Protein content of untreated MDCK canine kidney epithelial cells (1 to 210 of 632)

Madin-Darby canine kidney (MDCK) cells are a long-established dog renal epithelial line often used to model tubular cells, including in kidney stone research. Here the cells were cultured in normal growth medium without any added compound, serving as the control for a study of trigonelline, a coffee alkaloid proposed to protect kidney cells from calcium oxalate crystal injury. Whole-cell lysates were analysed by label-free proteomics against a general mammalian protein database.

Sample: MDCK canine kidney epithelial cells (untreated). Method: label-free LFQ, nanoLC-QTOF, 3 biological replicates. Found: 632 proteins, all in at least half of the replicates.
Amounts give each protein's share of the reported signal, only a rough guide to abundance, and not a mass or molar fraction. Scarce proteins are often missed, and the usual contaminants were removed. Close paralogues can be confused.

Rank,Gene,Protein name,Organism,Amount (%),Found in
1,ACTG1,"Actin, cytoplasmic 2",Bos taurus,4,3/3
2,Hspa8,Heat shock cognate 71 kDa protein,Bos taurus,2.1,3/3
3,Vim,Vimentin,Mus musculus,1.9,3/3
4,Hsp90ab1,Heat shock protein HSP 90-beta,Homo sapiens,1.9,3/3
5,H4c1,Histone H4,Bos taurus,1.7,3/3
6,ANXA2,Annexin A2,Canis lupus,1.5,3/3
7,TUBB4B,Tubulin beta-4B chain,Bos taurus,1.4,3/3
8,GAPDH,Glyceraldehyde-3-phosphate dehydrogenase,Bos taurus,1.4,3/3
9,EEF1A1,Elongation factor 1-alpha 1,Bos taurus,1.2,3/3
10,Plec,Plectin,Mus musculus,1.2,3/3
11,Tuba1b,Tubulin alpha-1B chain,Bos taurus,1.1,3/3
12,PRDX1,Peroxiredoxin-1,Homo sapiens,1.1,3/3
13,EEF2,Elongation factor 2,Bos taurus,1.1,3/3
14,TAGLN2,Transgelin-2,Homo sapiens,1.1,3/3
15,PPIA,Peptidyl-prolyl cis-trans isomerase A,Bos taurus,0.94,3/3
16,YWHAZ,14-3-3 protein zeta/delta,Bos taurus,0.91,3/3
17,Hspd1,"60 kDa heat shock protein, mitochondrial",Mus musculus,0.89,3/3
18,KRT8,"Keratin, type II cytoskeletal 8",Homo sapiens,0.88,3/3
19,Atp5f1b,"ATP synthase F(1) complex catalytic subunit beta, mitochondrial",Bos taurus,0.86,3/3
20,TPI1,Triosephosphate isomerase,Bos taurus,0.84,3/3
21,ANXA1,Annexin A1,Homo sapiens,0.82,3/3
22,H2AC14/H2AC12/H2AJ/…,Histone H2A type 1-J,Bos taurus,0.82,3/3
23,ENO1,Alpha-enolase,Bos taurus,0.74,3/3
24,H2BC14/H2BC15/H2BC9/…,Histone H2B type 1-M,Bos taurus,0.74,3/3
25,PKM,Pyruvate kinase PKM,Homo sapiens,0.73,3/3
26,LMNA,Prelamin-A/C,Homo sapiens,0.73,3/3
27,HSPA5,Endoplasmic reticulum chaperone BiP,Bos taurus,0.72,3/3
28,EZR,Ezrin,Homo sapiens,0.66,3/3
29,RPS3A,Small ribosomal subunit protein eS1,Bos taurus,0.65,3/3
30,VCP,Transitional endoplasmic reticulum ATPase,Bos taurus,0.63,3/3
31,HSP90AA1,Heat shock protein HSP 90-alpha,Homo sapiens,0.62,3/3
32,ALDOA,Fructose-bisphosphate aldolase A,Homo sapiens,0.62,3/3
33,H1-2/H1-3/H1-1,Histone H1.2,Bos taurus,0.59,3/3
34,Lmnb1,Lamin-B1,Mus musculus,0.59,3/3
35,ATP5F1A,"ATP synthase F(1) complex subunit alpha, mitochondrial",Bos taurus,0.57,3/3
36,LDHA,L-lactate dehydrogenase A chain,Bos taurus,0.56,3/3
37,Myh9,Myosin-9,Mus musculus,0.56,3/3
38,Hnrnpa2b1,Heterogeneous nuclear ribonucleoproteins A2/B1,Bos taurus,0.52,3/3
39,Hsp90b1,Endoplasmin,Bos taurus,0.52,3/3
40,MDH2,"Malate dehydrogenase, mitochondrial",Felis catus,0.51,3/3
41,RPL7A,Large ribosomal subunit protein eL8,Bos taurus,0.5,3/3
42,Npm1,Nucleophosmin,Bos taurus,0.49,3/3
43,Rpsa,Small ribosomal subunit protein uS2,Bos taurus,0.48,3/3
44,HNRNPH1,Heterogeneous nuclear ribonucleoprotein H,Homo sapiens,0.45,3/3
45,H3C15/H3-4/H3-3A/…,Histone H3.2,Bos taurus,0.44,3/3
46,Hnrnpk,Heterogeneous nuclear ribonucleoprotein K,Bos taurus,0.44,3/3
47,Hnrnpa1,Heterogeneous nuclear ribonucleoprotein A1,Bos taurus,0.44,3/3
48,RPS27A/UBA52/UBB,Ubiquitin-ribosomal protein eS31 fusion protein,Canis lupus,0.44,3/3
49,HNRNPM,Heterogeneous nuclear ribonucleoprotein M,Homo sapiens,0.43,3/3
50,RPL4,Large ribosomal subunit protein uL4,Canis lupus,0.43,3/3
51,KRT19,"Keratin, type I cytoskeletal 19",Bos taurus,0.4,3/3
52,CFL1,Cofilin-1,Bos taurus,0.4,3/3
53,EEF1G,Elongation factor 1-gamma,Bos taurus,0.4,3/3
54,Rack1,Small ribosomal subunit protein RACK1,Bos taurus,0.4,3/3
55,Flna,Filamin-A,Mus musculus,0.4,3/3
56,MTHFD1,"C-1-tetrahydrofolate synthase, cytoplasmic",Homo sapiens,0.39,3/3
57,CCT2,T-complex protein 1 subunit beta,Bos taurus,0.39,3/3
58,Rpl5,Large ribosomal subunit protein uL18,Bos taurus,0.39,3/3
59,Rps3,Small ribosomal subunit protein uS3,Canis lupus,0.38,3/3
60,RAN,GTP-binding nuclear protein Ran,Bos taurus,0.38,3/3
61,EIF4A1,Eukaryotic initiation factor 4A-I,Bos taurus,0.38,3/3
62,RPS12,Small ribosomal subunit protein eS12,Bos taurus,0.38,3/3
63,Pgam1,Phosphoglycerate mutase 1,Bos taurus,0.37,3/3
64,CCT8,T-complex protein 1 subunit theta,Homo sapiens,0.37,3/3
65,HSPA9,"Stress-70 protein, mitochondrial",Bos taurus,0.36,3/3
66,RPS2,Small ribosomal subunit protein uS5,Bos taurus,0.36,3/3
67,ACTN4,Alpha-actinin-4,Bos taurus,0.36,3/3
68,RPS5,Small ribosomal subunit protein uS7,Bos taurus,0.36,3/3
69,Hnrnpu,Heterogeneous nuclear ribonucleoprotein U,Mus musculus,0.36,3/3
70,Rpl13,Large ribosomal subunit protein eL13,Mus musculus,0.35,3/3
71,KRT7,"Keratin, type II cytoskeletal 7",Homo sapiens,0.35,3/3
72,TCP1,T-complex protein 1 subunit alpha,Bos taurus,0.35,3/3
73,PFN1,Profilin-1,Homo sapiens,0.34,3/3
74,PCBP1,Poly(rC)-binding protein 1,Homo sapiens,0.34,3/3
75,Cltc,Clathrin heavy chain 1,Homo sapiens,0.34,3/3
76,Sfn,14-3-3 protein sigma,Bos taurus,0.33,3/3
77,PDIA3,Protein disulfide-isomerase A3,Homo sapiens,0.33,3/3
78,RPLP0,Large ribosomal subunit protein uL10,Bos taurus,0.33,3/3
79,Rps9,Small ribosomal subunit protein uS4,Bos taurus,0.32,3/3
80,RPS18,Small ribosomal subunit protein uS13,Canis lupus,0.32,3/3
81,VCL,Vinculin,Homo sapiens,0.31,3/3
82,CCT7,T-complex protein 1 subunit eta,Bos taurus,0.3,3/3
83,LGALS3,Galectin-3,Homo sapiens,0.3,3/3
84,RPS8,Small ribosomal subunit protein eS8,Bos taurus,0.3,3/3
85,DDX5,Probable ATP-dependent RNA helicase DDX5,Homo sapiens,0.3,3/3
86,HSPE1,"10 kDa heat shock protein, mitochondrial",Bos taurus,0.3,3/3
87,RPS4,Small ribosomal subunit protein eS4,Bos taurus,0.3,3/3
88,CCT6,T-complex protein 1 subunit zeta,Oryctolagus cuniculus,0.28,3/3
89,Nme1/Nme2,Nucleoside diphosphate kinase A,Bos taurus,0.28,3/3
90,RPL6,Large ribosomal subunit protein eL6,Homo sapiens,0.27,3/3
91,RPS14,Small ribosomal subunit protein uS11,Cricetulus griseus,0.27,3/3
92,Rpl7,Large ribosomal subunit protein uL30,Homo sapiens,0.27,3/3
93,HSPA4,Heat shock 70 kDa protein 4,Homo sapiens,0.27,3/3
94,Hmgb1,High mobility group protein B1,Bos taurus,0.26,3/3
95,HNRNPR,Heterogeneous nuclear ribonucleoprotein R,Homo sapiens,0.25,3/3
96,RPL8,Large ribosomal subunit protein uL2,Bos taurus,0.25,3/3
97,VDAC1,Non-selective voltage-gated ion channel VDAC1,Bos taurus,0.25,3/3
98,ARHGDIA,Rho GDP-dissociation inhibitor 1,Bos taurus,0.25,3/3
99,CCT3,T-complex protein 1 subunit gamma,Bos taurus,0.25,3/3
100,Cct4,T-complex protein 1 subunit delta,Bos taurus,0.25,3/3
101,YWHAB,14-3-3 protein beta/alpha,Bos taurus,0.25,3/3
102,Rpl24,Large ribosomal subunit protein eL24,Bos taurus,0.24,3/3
103,Anxa1,Annexin A1,Mus musculus,0.24,2/3
104,AHNAK,Neuroblast differentiation-associated protein AHNAK,Homo sapiens,0.24,3/3
105,RPS20,Small ribosomal subunit protein uS10,Bos taurus,0.24,3/3
106,RPS25,Small ribosomal subunit protein eS25,Bos taurus,0.24,3/3
107,ANXA1,Annexin A1,Equus caballus,0.24,3/3
108,HNRNPD,Heterogeneous nuclear ribonucleoprotein D0,Homo sapiens,0.24,3/3
109,YWHAE,14-3-3 protein epsilon,Bos taurus,0.23,3/3
110,Krt8,"Keratin, type II cytoskeletal 8",Mus musculus,0.23,3/3
111,RPL19,Large ribosomal subunit protein eL19,Canis lupus,0.23,3/3
112,TLN1,Talin-1,Homo sapiens,0.23,3/3
113,RPL18,Large ribosomal subunit protein eL18,Canis lupus,0.22,3/3
114,TKT,Transketolase,Homo sapiens,0.22,3/3
115,Myl6,Myosin light polypeptide 6,Bos taurus,0.22,3/3
116,RPS13,Small ribosomal subunit protein uS15,Bos taurus,0.22,3/3
117,NONO,Non-POU domain-containing octamer-binding protein,Homo sapiens,0.22,3/3
118,Rpl10/Rpl10l,Large ribosomal subunit protein uL16,Bos taurus,0.21,3/3
119,Pabpc1,Polyadenylate-binding protein 1,Bos taurus,0.21,3/3
120,ATP1A1,Sodium/potassium-transporting ATPase subunit alpha-1,Homo sapiens,0.21,3/3
121,RPS11,Small ribosomal subunit protein uS17,Canis lupus,0.21,3/3
122,PAICS,Bifunctional phosphoribosylaminoimidazole carboxylase/phosphoribosylaminoimidazole succinocarboxamide synthetase,Homo sapiens,0.21,3/3
123,LDHB,L-lactate dehydrogenase B chain,Homo sapiens,0.2,3/3
124,YWHAQ,14-3-3 protein theta,Bos taurus,0.2,3/3
125,GLUD1/GLUD2,"Glutamate dehydrogenase 1, mitochondrial",Bos taurus,0.2,3/3
126,TUBB5,Tubulin beta-5 chain,Bos taurus,0.2,3/3
127,Eno1,Alpha-enolase,Mus musculus,0.2,3/3
128,ACTG2/ACTC1/ACTA2,"Actin, gamma-enteric smooth muscle",Bos taurus,0.2,3/3
129,RPL30,Large ribosomal subunit protein eL30,Bos taurus,0.2,3/3
130,DBI,Acyl-CoA-binding protein,Canis lupus,0.2,3/3
131,RPL23,Large ribosomal subunit protein uL14,Bos taurus,0.2,3/3
132,RPL12,Large ribosomal subunit protein uL11,Canis lupus,0.2,3/3
133,TXN,Thioredoxin,Bos taurus,0.2,3/3
134,RPL28,Large ribosomal subunit protein eL28,Bos taurus,0.19,3/3
135,Rpl11,Large ribosomal subunit protein uL5,Bos taurus,0.19,3/3
136,PTBP1,Polypyrimidine tract-binding protein 1,Homo sapiens,0.19,3/3
137,RPLP2,Large ribosomal subunit protein P2,Bos taurus,0.19,3/3
138,RPS6,Small ribosomal subunit protein eS6,Bos taurus,0.19,3/3
139,Flnb,Filamin-B,Mus musculus,0.19,3/3
140,RPS27L/RPS27,Ribosomal protein eS27-like,Bos taurus,0.18,3/3
141,RPL14,Large ribosomal subunit protein eL14,Bos taurus,0.18,3/3
142,Rps19,Small ribosomal subunit protein eS19,Bos taurus,0.18,3/3
143,PGK1,Phosphoglycerate kinase 1,Bos taurus,0.18,3/3
144,Pcbp2/Pcbp3,Poly(rC)-binding protein 2,Homo sapiens,0.17,3/3
145,SPTBN1,"Spectrin beta chain, non-erythrocytic 1",Homo sapiens,0.17,3/3
146,KPNB1,Importin subunit beta-1,Homo sapiens,0.17,3/3
147,PHGDH,D-3-phosphoglycerate dehydrogenase,Homo sapiens,0.17,3/3
148,CCT5,T-complex protein 1 subunit epsilon,Homo sapiens,0.17,3/3
149,RPL13A,Large ribosomal subunit protein uL13,Canis lupus,0.17,3/3
150,RPL23A,Large ribosomal subunit protein uL23,Bos taurus,0.17,3/3
151,Atp5f1a,"ATP synthase F(1) complex subunit alpha, mitochondrial",Rattus norvegicus,0.17,3/3
152,NAP1L1,Nucleosome assembly protein 1-like 1,Bos taurus,0.17,3/3
153,SLC25A6,ADP/ATP translocase 3,Bos taurus,0.17,3/3
154,PPIB,Peptidyl-prolyl cis-trans isomerase B,Bos taurus,0.17,3/3
155,Sfpq,"Splicing factor, proline- and glutamine-rich",Mus musculus,0.17,3/3
156,PA2G4,Proliferation-associated protein 2G4,Homo sapiens,0.16,3/3
157,Eif2s1,Eukaryotic translation initiation factor 2 subunit 1,Bos taurus,0.16,3/3
158,CLIC1,Chloride intracellular channel protein 1,Bos taurus,0.16,3/3
159,RPS16,Small ribosomal subunit protein uS9,Bos taurus,0.16,3/3
160,EIF5A,Eukaryotic translation initiation factor 5A-1,Bos taurus,0.16,3/3
161,Hnrnpl,Heterogeneous nuclear ribonucleoprotein L,Mus musculus,0.16,3/3
162,Ipo5,Importin-5,Mus musculus,0.16,3/3
163,EPRS1,Bifunctional glutamate/proline--tRNA ligase,Homo sapiens,0.15,3/3
164,Ywhah,14-3-3 protein eta,Bos taurus,0.15,3/3
165,PHB1,Prohibitin 1,Bos taurus,0.15,3/3
166,CSE1L,Exportin-2,Bos taurus,0.15,3/3
167,Krt19,"Keratin, type I cytoskeletal 19",Rattus norvegicus,0.15,3/3
168,RAB1B,Ras-related protein Rab-1B,Bos taurus,0.15,3/3
169,Rac1/Rac3/Rac2,Ras-related C3 botulinum toxin substrate 1,Bos taurus,0.15,3/3
170,RPL10A,Large ribosomal subunit protein uL1,Bos taurus,0.15,3/3
171,Canx,Calnexin,Mus musculus,0.14,3/3
172,RPS21,Small ribosomal subunit protein eS21,Bos taurus,0.14,3/3
173,Rpl15,Large ribosomal subunit protein eL15,Canis lupus,0.14,3/3
174,Aco2,"Aconitate hydratase, mitochondrial",Mus musculus,0.14,3/3
175,RUVBL1,RuvB-like 1,Homo sapiens,0.13,3/3
176,Scp2,Sterol carrier protein 2,Bos taurus,0.13,3/3
177,GDI2,Rab GDP dissociation inhibitor beta,Bos taurus,0.13,3/3
178,RPL32,Large ribosomal subunit protein eL32,Canis lupus,0.13,3/3
179,PCNA,Proliferating cell nuclear antigen,Bos taurus,0.13,3/3
180,Stip1,Stress-induced-phosphoprotein 1,Bos taurus,0.13,3/3
181,PSAT1,Phosphoserine aminotransferase,Homo sapiens,0.13,3/3
182,SPTAN1,"Spectrin alpha chain, non-erythrocytic 1",Homo sapiens,0.13,3/3
183,HNRNPA3,Heterogeneous nuclear ribonucleoprotein A3,Homo sapiens,0.13,3/3
184,PGD,"6-phosphogluconate dehydrogenase, decarboxylating",Homo sapiens,0.13,3/3
185,S100a10,Protein S100-A10,Bos taurus,0.13,3/3
186,ACTR3,Actin-related protein 3,Bos taurus,0.12,3/3
187,DDX3X/DDX3Y,ATP-dependent RNA helicase DDX3X,Homo sapiens,0.12,3/3
188,Hnrnpc,Heterogeneous nuclear ribonucleoprotein C,Homo sapiens,0.12,3/3
189,Tubb2b/Tubb2a,Tubulin beta-2B chain,Homo sapiens,0.12,3/3
190,Rps7,Small ribosomal subunit protein eS7,Bos taurus,0.12,3/3
191,TALDO1,Transaldolase,Homo sapiens,0.12,3/3
192,Ncl,Nucleolin,Mus musculus,0.12,3/3
193,RUVBL2,RuvB-like 2,Bos taurus,0.12,3/3
194,FKBP4,Peptidyl-prolyl cis-trans isomerase FKBP4,Bos taurus,0.12,3/3
195,Tufm,"Elongation factor Tu, mitochondrial",Mus musculus,0.12,3/3
196,Igf2bp1,Insulin-like growth factor 2 mRNA-binding protein 1,Mus musculus,0.12,3/3
197,PSMA6,Proteasome subunit alpha type-6,Bos taurus,0.12,3/3
198,TPM4,Tropomyosin alpha-4 chain,Homo sapiens,0.11,3/3
199,RPL27A,Large ribosomal subunit protein uL15,Bos taurus,0.11,3/3
200,KHSRP,Far upstream element-binding protein 2,Homo sapiens,0.11,3/3
201,SNRPD2,Small nuclear ribonucleoprotein Sm D2,Bos taurus,0.11,3/3
202,VDAC2,Non-selective voltage-gated ion channel VDAC2,Bos taurus,0.11,3/3
203,RPL22,Large ribosomal subunit protein eL22,Homo sapiens,0.11,3/3
204,Ppp2r1a,Serine/threonine-protein phosphatase 2A 65 kDa regulatory subunit A alpha isoform,Homo sapiens,0.11,3/3
205,Krt18,"Keratin, type I cytoskeletal 18",Mus musculus,0.11,3/3
206,Ranbp1,Ran-specific GTPase-activating protein,Bos taurus,0.11,3/3
207,RPS15A,Small ribosomal subunit protein uS8,Bos taurus,0.11,3/3
208,ASNS,Asparagine synthetase [glutamine-hydrolyzing],Mesocricetus auratus,0.11,3/3
209,LASP1,LIM and SH3 domain protein 1,Bos taurus,0.11,3/3
210,PEBP1,Phosphatidylethanolamine-binding protein 1,Bos taurus,0.11,3/3

Cytoskeletal proteins (cytoplasmic actin, tubulins, vimentin, plectin), chaperones such as HSC70 and HSP90, glycolytic enzymes and histones dominate the top of the list, as expected for a proliferating cultured line. The epithelial keratins 8 and 19 appear alongside vimentin, which MDCK cells also express. Values are each protein's share of the total measured intensity, not absolute amounts. Because the search used a pan-mammalian database, many dog proteins were assigned to their bovine, human or mouse counterparts, so species labels and occasional duplicate entries reflect sequence homology rather than foreign material.